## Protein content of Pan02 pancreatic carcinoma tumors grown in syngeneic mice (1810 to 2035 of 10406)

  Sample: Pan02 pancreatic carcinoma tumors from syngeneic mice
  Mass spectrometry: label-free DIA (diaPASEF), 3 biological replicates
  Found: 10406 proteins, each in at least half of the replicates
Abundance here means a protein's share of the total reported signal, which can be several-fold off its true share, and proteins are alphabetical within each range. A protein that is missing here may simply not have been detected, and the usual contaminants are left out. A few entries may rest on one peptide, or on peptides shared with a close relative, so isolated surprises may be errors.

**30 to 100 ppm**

| gene | protein id | description |
| --- | --- | --- |
| Abcb8 | Q9CXJ4 | Mitochondrial potassium channel ATP-binding subunit |
| Abhd16a | Q9Z1Q2 | Phosphatidylserine lipase ABHD16A |
| Abr | Q5SSL4 | Active breakpoint cluster region-related protein |
| Acad8 | Q9D7B6 | Isobutyryl-CoA dehydrogenase, mitochondrial |
| Acyp1 | P56376 | Acylphosphatase-1 |
| Afg3l2 | Q8JZQ2 | Mitochondrial inner membrane m-AAA protease component AFG3L2 |
| Agps | Q8C0I1 | Alkyldihydroxyacetonephosphate synthase, peroxisomal |
| Ahcyl2 | Q68FL4 | Putative adenosylhomocysteinase 3 |
| Aif1l | Q9EQX4 | Allograft inflammatory factor 1-like |
| Aimp2 | Q8R010 | Aminoacyl tRNA synthase complex-interacting multifunctional protein 2 |
| Ampd2 | Q9DBT5 | AMP deaminase 2 |
| Anks1a | P59672 | Ankyrin repeat and SAM domain-containing protein 1A |
| Anp32e | P97822 | Acidic leucine-rich nuclear phosphoprotein 32 family member E |
| Ap1m1 | P35585 | AP-1 complex subunit mu-1 |
| Ap3m1 | Q9JKC8 | AP-3 complex subunit mu-1 |
| Arglu1 | Q3UL36 | Arginine and glutamate-rich protein 1 |
| Atg7 | Q9D906 | Ubiquitin-like modifier-activating enzyme ATG7 |
| Atp2b4 | Q6Q477 | Plasma membrane calcium-transporting ATPase 4 |
| Atp5mk | Q78IK2 | ATP synthase F(0) complex subunit k, mitochondrial |
| Atp6v1h | Q8BVE3 | V-type proton ATPase subunit H |
| Brk1 | Q91VR8 | Protein BRICK1 |
| Brox | Q8K2Q7 | BRO1 domain-containing protein BROX |
| C1qa | P98086 | Complement C1q subcomponent subunit A |
| Camk4 | P08414 | Calcium/calmodulin-dependent protein kinase type IV |
| Carm1 | Q9WVG6 | Histone-arginine methyltransferase CARM1 |
| Casp8 | O89110 | Caspase-8 |
| Ccar2 | Q8VDP4 | Cell cycle and apoptosis regulator protein 2 |
| Ccdc47 | Q9D024 | PAT complex subunit CCDC47 |
| Cdc16 | Q8R349 | Cell division cycle protein 16 homolog |
| Cdk4 | P30285 | Cyclin-dependent kinase 4 |
| Chrna4 | O70174 | Neuronal acetylcholine receptor subunit alpha-4 |
| Cnih4 | Q9CX13 | Protein cornichon homolog 4 |
| Cnpy4 | Q8BQ47 | Protein canopy homolog 4 |
| Col3a1 | P08121 | Collagen alpha-1(III) chain |
| Col4a2 | P08122 | Collagen alpha-2(IV) chain |
| Col5a1 | O88207 | Collagen alpha-1(V) chain |
| Cops8 | Q8VBV7 | COP9 signalosome complex subunit 8 |
| Coro7 | Q9D2V7 | Coronin-7 |
| Cox6c | Q9CPQ1 | Cytochrome c oxidase subunit 6C |
| Cpsf6 | Q6NVF9 | Cleavage and polyadenylation specificity factor subunit 6 |
| Cpt2 | P52825 | Carnitine O-palmitoyltransferase 2, mitochondrial |
| Cr1l | Q64735 | Complement component receptor 1-like protein |
| Crk | Q64010 | Adapter molecule crk |
| Cryz | P47199 | Quinone oxidoreductase |
| Ctsk | P55097 | Cathepsin K |
| Cul1 | Q9WTX6 | Cullin-1 |
| Cul5 | Q9D5V5 | Cullin-5 |
| Cuta | Q9CQ89 | Protein CutA |
| Dap3 | Q9ER88 | Small ribosomal subunit protein mS29 |
| Dctn1 | O08788 | Dynactin subunit 1 |
| Dcun1d4 | Q8CCA0 | DCN1-like protein 4 |
| Ddx18 | Q8K363 | ATP-dependent RNA helicase DDX18 |
| Dhrs7b | Q99J47 | Dehydrogenase/reductase SDR family member 7B |
| Diaph1 | O08808 | Protein diaphanous homolog 1 |
| Dlg1 | Q811D0 | Disks large homolog 1 |
| Dnal4 | Q9DCM4 | Dynein axonemal light chain 4 |
| Eci1 | P42125 | Enoyl-CoA delta isomerase 1, mitochondrial |
| Eea1 | Q8BL66 | Early endosome antigen 1 |
| Eif5 | P59325 | Eukaryotic translation initiation factor 5 |
| Eml1 | Q05BC3 | Echinoderm microtubule-associated protein-like 1 |
| Eps15l1 | Q60902 | Epidermal growth factor receptor substrate 15-like 1 |
| Eps8l1 | Q8R5F8 | Epidermal growth factor receptor kinase substrate 8-like protein 1 |
| Ermp1 | Q3UVK0 | Endoplasmic reticulum metallopeptidase 1 |
| Exoc4 | O35382 | Exocyst complex component 4 |
| F2 | P19221 | Prothrombin |
| Fabp5 | Q05816 | Fatty acid-binding protein 5 |
| Fam50a | Q9WV03 | Protein FAM50A |
| Far1 | Q922J9 | Fatty acyl-CoA reductase 1 |
| Farsa | Q8C0C7 | Phenylalanine--tRNA ligase alpha subunit |
| Fhod1 | Q6P9Q4 | FH1/FH2 domain-containing protein 1 |
| Fut8 | Q9WTS2 | Alpha-(1,6)-fucosyltransferase |
| Gba1 | P17439 | Lysosomal acid glucosylceramidase |
| Gfpt2 | Q9Z2Z9 | Glutamine--fructose-6-phosphate aminotransferase [isomerizing] 2 |
| Gfus | P23591 | GDP-L-fucose synthase |
| Glul | P15105 | Glutamine synthetase |
| Gmds | Q8K0C9 | GDP-mannose 4,6 dehydratase |
| Gnb3 | Q61011 | Guanine nucleotide-binding protein G(I)/G(S)/G(T) subunit beta-3 |
| Hip1 | Q8VD75 | Huntingtin-interacting protein 1 |
| Hk3 | Q3TRM8 | Hexokinase-3 |
| Hmgb2 | P30681 | High mobility group protein B2 |
| Hnrnph2 | P70333 | Heterogeneous nuclear ribonucleoprotein H2 |
| Hspa4l | P48722 | Heat shock 70 kDa protein 4L |
| Hspb1 | P14602 | Heat shock protein beta-1 |
| Igf2r | Q07113 | Cation-independent mannose-6-phosphate receptor |
| Itga6 | Q61739 | Integrin alpha-6 |
| Itga7 | Q61738 | Integrin alpha-7 |
| Itm2b | O89051 | Integral membrane protein 2B |
| Kif3a | P28741 | Kinesin-like protein KIF3A |
| Kpna6 | O35345 | Importin subunit alpha-7 |
| Lcn2 | P11672 | Neutrophil gelatinase-associated lipocalin |
| Ldhb | P16125 | L-lactate dehydrogenase B chain |
| Lemd2 | Q6DVA0 | LEM domain-containing protein 2 |
| Letm1 | Q9Z2I0 | Mitochondrial proton/calcium exchanger protein |
| Lmf1 | Q3U3R4 | Lipase maturation factor 1 |
| Lrrc47 | Q505F5 | Leucine-rich repeat-containing protein 47 |
| Lsm2 | O35900 | U6 snRNA-associated Sm-like protein LSm2 |
| Lsm6 | P62313 | U6 snRNA-associated Sm-like protein LSm6 |
| Macroh2a2 | Q8CCK0 | Core histone macro-H2A.2 |
| Map2k1 | P31938 | Dual specificity mitogen-activated protein kinase kinase 1 |
| Mars1 | Q68FL6 | Methionine--tRNA ligase, cytoplasmic |
| Mcpt2 | P15119 | Mast cell protease 2 |
| Mdp1 | Q9D967 | Magnesium-dependent phosphatase 1 |
| Me2 | Q99KE1 | NAD-dependent malic enzyme, mitochondrial |
| Mesd | Q9ERE7 | LRP chaperone MESD |
| Mgat2 | Q921V5 | Alpha-1,6-mannosyl-glycoprotein 2-beta-N-acetylglucosaminyltransferase |
| Mpc2 | Q9D023 | Mitochondrial pyruvate carrier 2 |
| Mpp1 | P70290 | 55 kDa erythrocyte membrane protein |
| Mprip | P97434 | Myosin phosphatase Rho-interacting protein |
| Mpst | Q99J99 | 3-mercaptopyruvate sulfurtransferase |
| Mrc2 | Q64449 | C-type mannose receptor 2 |
| Mrto4 | Q9D0I8 | mRNA turnover protein 4 homolog |
| mt-Co3 | P00416 | Cytochrome c oxidase subunit 3 |
| Myef2 | Q8C854 | Myelin expression factor 2 |
| Myo1e | E9Q634 | Unconventional myosin-Ie |
| Naa10 | Q9QY36 | N-alpha-acetyltransferase 10 |
| Naa16 | Q9DBB4 | N-alpha-acetyltransferase 16, NatA auxiliary subunit |
| Naa50 | Q6PGB6 | N-alpha-acetyltransferase 50 |
| Napg | Q9CWZ7 | Gamma-soluble NSF attachment protein |
| Ncf2 | O70145 | Neutrophil cytosol factor 2 |
| Ncoa5 | Q91W39 | Nuclear receptor coactivator 5 |
| Ndufa11 | Q9D8B4 | NADH dehydrogenase [ubiquinone] 1 alpha subcomplex subunit 11 |
| Ndufa6 | Q9CQZ5 | NADH dehydrogenase [ubiquinone] 1 alpha subcomplex subunit 6 |
| Nek7 | Q9ES74 | Serine/threonine-protein kinase Nek7 |
| Nipsnap3b | Q9CQE1 | Protein NipSnap homolog 3B |
| Nrp1 | P97333 | Neuropilin-1 |
| Nsdhl | Q9R1J0 | Sterol-4-alpha-carboxylate 3-dehydrogenase, decarboxylating |
| Nudt5 | Q9JKX6 | ADP-sugar pyrophosphatase |
| Nup155 | Q99P88 | Nuclear pore complex protein Nup155 |
| Nup43 | P59235 | Nucleoporin Nup43 |
| Nup98 | Q6PFD9 | Nuclear pore complex protein Nup98-Nup96 |
| Ogt | Q8CGY8 | UDP-N-acetylglucosamine--peptide N-acetylglucosaminyltransferase 110 kDa subunit |
| Oxsr1 | Q6P9R2 | Serine/threonine-protein kinase OSR1 |
| Parp3 | Q3ULW8 | Protein mono-ADP-ribosyltransferase PARP3 |
| Pbdc1 | Q9D0B6 | Protein PBDC1 |
| Pc | Q05920 | Pyruvate carboxylase, mitochondrial |
| Pdcl3 | Q8BVF2 | Phosducin-like protein 3 |
| Pdk3 | Q922H2 | [Pyruvate dehydrogenase (acetyl-transferring)] kinase isozyme 3, mitochondrial |
| Pdxdc1 | Q99K01 | Pyridoxal-dependent decarboxylase domain-containing protein 1 |
| Pfdn1 | Q9CWM4 | Prefoldin subunit 1 |
| Pitpnm1 | O35954 | Membrane-associated phosphatidylinositol transfer protein 1 |
| Plekho2 | Q8K124 | Pleckstrin homology domain-containing family O member 2 |
| Plin3 | Q9DBG5 | Perilipin-3 |
| Pnn | O35691 | Pinin |
| Pon2 | Q62086 | Serum paraoxonase/arylesterase 2 |
| Ppm1a | P49443 | Protein phosphatase 1A |
| Prcp | Q7TMR0 | Lysosomal Pro-X carboxypeptidase |
| Prkacb | P68181 | cAMP-dependent protein kinase catalytic subunit beta |
| Prkca | P20444 | Protein kinase C alpha type |
| Prkcd | P28867 | Protein kinase C delta type |
| Prpf38a | Q4FK66 | Pre-mRNA-splicing factor 38A |
| Prpf4 | Q9DAW6 | U4/U6 small nuclear ribonucleoprotein Prp4 |
| Psmb9 | P28076 | Proteasome subunit beta type-9 |
| Psmd9 | Q9CR00 | 26S proteasome non-ATPase regulatory subunit 9 |
| Ptrh2 | Q8R2Y8 | Peptidyl-tRNA hydrolase 2, mitochondrial |
| Pycr3 | Q9DCC4 | Pyrroline-5-carboxylate reductase 3 |
| Rab31 | Q921E2 | Ras-related protein Rab-31 |
| Rad21 | Q61550 | Double-strand-break repair protein rad21 homolog |
| Rbp1 | Q00915 | Retinol-binding protein 1 |
| Rcn2 | Q8BP92 | Reticulocalbin-2 |
| Rdh11 | Q9QYF1 | Retinol dehydrogenase 11 |
| Rhot1 | Q8BG51 | Mitochondrial Rho GTPase 1 |
| Rnf213 | E9Q555 | E3 ubiquitin-protein ligase RNF213 |
| Rpa1 | Q8VEE4 | Replication protein A 70 kDa DNA-binding subunit |
| Rpl38 | Q9JJI8 | Large ribosomal subunit protein eL38 |
| Rprd1b | Q9CSU0 | Regulation of nuclear pre-mRNA domain-containing protein 1B |
| Rps6ka3 | P18654 | Ribosomal protein S6 kinase alpha-3 |
| RTRAF | Q9CQE8 | RNA transcription, translation and transport factor protein |
| Rufy1 | Q8BIJ7 | RUN and FYVE domain-containing protein 1 |
| S100a11 | P50543 | Protein S100-A11 |
| Safb | D3YXK2 | Scaffold attachment factor B1 |
| Sarnp | Q9D1J3 | SAP domain-containing ribonucleoprotein |
| Sart3 | Q9JLI8 | Spliceosome associated factor 3, U4/U6 recycling protein |
| Sbds | P70122 | Ribosome maturation protein SBDS |
| Scamp3 | O35609 | Secretory carrier-associated membrane protein 3 |
| Sccpdh | Q8R127 | Saccharopine dehydrogenase-like oxidoreductase |
| Sdc1 | P18828 | Syndecan-1 |
| Sdf2l1 | Q9ESP1 | Stromal cell-derived factor 2-like protein 1 |
| Sec23b | Q9D662 | Protein transport protein Sec23B |
| Sec23ip | Q6NZC7 | SEC23-interacting protein |
| Selenof | Q9ERR7 | Selenoprotein F |
| Serpinf2 | Q61247 | Alpha-2-antiplasmin |
| Sf3a2 | Q62203 | Splicing factor 3A subunit 2 |
| Sh3bp1 | P55194 | SH3 domain-binding protein 1 |
| Slc25a17 | O70579 | Peroxisomal membrane protein PMP34 |
| Smarca2 | Q6DIC0 | SWI/SNF-related matrix-associated actin-dependent regulator of chromatin subfamily A member 2 |
| Smarcc2 | Q6PDG5 | SWI/SNF complex subunit SMARCC2 |
| Snap23 | O09044 | Synaptosomal-associated protein 23 |
| Snx17 | Q8BVL3 | Sorting nexin-17 |
| Spag9 | Q58A65 | C-Jun-amino-terminal kinase-interacting protein 4 |
| Sptlc1 | O35704 | Serine palmitoyltransferase 1 |
| Sptlc2 | P97363 | Serine palmitoyltransferase 2 |
| Ssr2 | Q9CPW5 | Translocon-associated protein subunit beta |
| Stub1 | Q9WUD1 | E3 ubiquitin-protein ligase CHIP |
| Svil | Q8K4L3 | Supervillin |
| Swap70 | Q6A028 | Switch-associated protein 70 |
| Tagln3 | Q9R1Q8 | Transgelin-3 |
| Tbcd | Q8BYA0 | Tubulin-specific chaperone D |
| Tes | P47226 | Testin |
| Thoc2 | B1AZI6 | THO complex subunit 2 |
| Thrb | P37242 | Thyroid hormone receptor beta |
| Tial1 | P70318 | Nucleolysin TIAR |
| Timm10 | P62073 | Mitochondrial import inner membrane translocase subunit Tim10 |
| Tkfc | Q8VC30 | Triokinase/FMN cyclase |
| Tmbim6 | Q9D2C7 | Bax inhibitor 1 |
| Tmco1 | Q921L3 | Calcium load-activated calcium channel |
| Tmem119 | Q8R138 | Transmembrane protein 119 |
| Tmem205 | Q91XE8 | Transmembrane protein 205 |
| Tmem254 | P0DN89 | Transmembrane protein 254 |
| Tmem258 | P61166 | Dolichyl-diphosphooligosaccharide--protein glycosyltransferase subunit TMEM258 |
| Tra2a | Q6PFR5 | Transformer-2 protein homolog alpha |
| Trnt1 | Q8K1J6 | CCA tRNA nucleotidyltransferase 1, mitochondrial |
| Troap | B7ZNG4 | Tastin |
| Ttc4 | Q8R3H9 | Tetratricopeptide repeat protein 4 |
| U2af1l4 | Q8BGJ9 | Splicing factor U2AF 26 kDa subunit |
| Uchl5 | Q9WUP7 | Ubiquitin carboxyl-terminal hydrolase isozyme L5 |
| Usp47 | Q8BY87 | Ubiquitin carboxyl-terminal hydrolase 47 |
| Usp7 | Q6A4J8 | Ubiquitin carboxyl-terminal hydrolase 7 |
| Vasp | P70460 | Vasodilator-stimulated phosphoprotein |
| Vcam1 | P29533 | Vascular cell adhesion protein 1 |
| Vps25 | Q9CQ80 | Vacuolar protein-sorting-associated protein 25 |
| Vps26b | Q8C0E2 | Vacuolar protein sorting-associated protein 26B |
| Wdr91 | Q7TMQ7 | WD repeat-containing protein 91 |
| Xxylt1 | Q3U4G3 | Xyloside xylosyltransferase 1 |
| Ykt6 | Q9CQW1 | Synaptobrevin homolog YKT6 |
| Ythdf3 | Q8BYK6 | YTH domain-containing family protein 3 |
| Znf207 | Q9JMD0 | BUB3-interacting and GLEBS motif-containing protein ZNF207 |